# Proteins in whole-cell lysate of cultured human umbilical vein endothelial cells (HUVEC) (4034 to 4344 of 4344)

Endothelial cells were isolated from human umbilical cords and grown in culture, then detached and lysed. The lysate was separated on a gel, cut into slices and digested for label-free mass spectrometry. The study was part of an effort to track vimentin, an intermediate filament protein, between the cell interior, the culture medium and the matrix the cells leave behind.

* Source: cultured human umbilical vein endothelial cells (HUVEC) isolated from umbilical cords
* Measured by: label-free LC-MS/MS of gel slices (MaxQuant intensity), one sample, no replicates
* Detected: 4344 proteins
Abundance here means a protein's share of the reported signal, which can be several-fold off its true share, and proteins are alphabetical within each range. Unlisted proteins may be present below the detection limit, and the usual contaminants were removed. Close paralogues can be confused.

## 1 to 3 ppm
ADAMTS1; ANAPC4; ANKMY2; AP4B1; AP5S1; ARL15; ARL6; ARMC8; ARMH3; ASDURF; ATG16L1; ATG9A; B3GAT3; B3GLCT; B4GAT1; BAG5; BET1; BET1L; BOLA1; BORCS7; BPHL; BTAF1; C1GALT1C1; C1orf50; C5orf24; C7orf25; CBS; CBX1.
CD109; CD46; CD55; CD93; CDKN2A/CDKN2B; CEP41; CHCHD5; CHMP3; CIAO2A; CLIP2; COMMD10; CPSF4; CREBBP/EP300; CST6; CTNNAL1; DES; DHX37; DIDO1; DIP2B; DLGAP5; DMAC2; DNAJB9; DNLZ; DOCK4; DPYD; DUSP22; EIF2AK3; EML1.
EML3; EPB41; EPG5; ERBIN; ERI3; ERO1B; EXT1; EXT2; F2R; FAM136A; FKBP1B; FOSB; FOXRED1; FUCA2; GALNT4; GAMT; GARRE1; GAS6; GDF6; GINS4; GOLM1; GRK2; GUSB; HAUS2; HAUS6; HBEGF; HDHD2; HERC1.
HTT; IBA57; ID1; ID3; IFT20; IFT22; IGFBP2; IGFBP4; IL18; INHBA; INPP5D; INTS4; INTS6; KCTD10; KIAA1143; KIF2B; KNOP1; KNTC1; LAMB2; LAMTOR3; LEPROTL1; LHFPL2; LIG1; LIG4; LPIN1; LTBP3; LYRM2; LZTFL1.
LZTR1; MAEA; MAST4; MAX; MAZ; MCUR1; MDC1; MED1; MED11; MED23; MED28; MELTF; MIDEAS; MIPEP; MOCS2; MOSPD1; MPV17L2; MRPL34; MRPL55; MSRB2; MTMR9; MTRES1; MYL6B; NDUFB5; NELFCD; NME6; NOTCH1; NOTCH2.
NRP1; NSMCE1; NUDT19; NVL; OS9; PALM; PDCD4; PEAR1; PHKB; PIK3AP1; PLXDC2; PLXNA1; POLR1B; PPCDC; PPIP5K2; PPM1B; PPP1R21; PPP3CC; PPP4R2; PRKAB2; PRPF39; PSMG3; PSTPIP2; PTGFRN; PTK7; QNG1; RABEP1; RAD17.
RASA3; RBBP6; RNASE4; RNF170; RPIA; RPTOR; SAP30BP; SCARF1; SCRN3; SELENOW; SH3D19; SHROOM2; SIAE; SIPA1; SLIT3; SMAP2; SMC6; SMG7; SNRK; SNX17; SPHK1; SPIRE1; SPOCK1; SSH3; ST3GAL1; STEEP1; STX10; STX6.
SULF2; SUPT4H1; SUZ12; SVIP; TAOK2; TARS2; TBC1D7; TBPL1; TCIM; THOC6; THTPA; TMEM120A; TMEM131; TMEM222; TMEM9/TMEM9B; TMT1A; TNFRSF10D; TOR4A; TP53RK; TPST1; TRABD; TRIM24; TRNT1; TSC22D2; TSPAN9; TTI1; TTL; TUBGCP3.
TUT7; TXN2; UBE2T; UBL7; UBXN7; ULBP2; UNC119B; USP16; UXS1; VMA22; VPS36; VPS39; VRK2; WDR41; WDR6; WIZ; YAF2; ZBTB8OS; ZMYM4; ZSWIM8.

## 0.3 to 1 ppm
ABI3BP; ACYP2; AEBP1; ANO6; ASRGL1; ATR; AZU1; C8orf82; CCL5; CDC26; CDK13; CIZ1; CMTM6; DDX60L; DPP7; EPN2; GALNT10; GASK1B; GGACT; HPSE; IL4I1; INTS2; ISCA2; KIAA0319L.
KRI1; LENG1; LYRM7; MEGF6; MGAT4B; MGAT5; Mgu; NACC1; NDUFA11; NLE1; NUDT3; PDXP; PIK3CB; PLAU; POLD4; POLR2I; PPP1R11; RBP1; ROR1/ROR2; RPAIN; RPP25L; SLC25A17; SLC39A6; SMARCAD1.
SMPD1; SPECC1; SPP2; STAG1; THADA; TIE1; TIMM10B; TIMP2; UNC13B; URB2; VAMP4; WASL; WDR47.

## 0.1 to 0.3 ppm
BLM; EDN1; LTBP4; MTFP1; NOL4L/NOL4; PRSS23.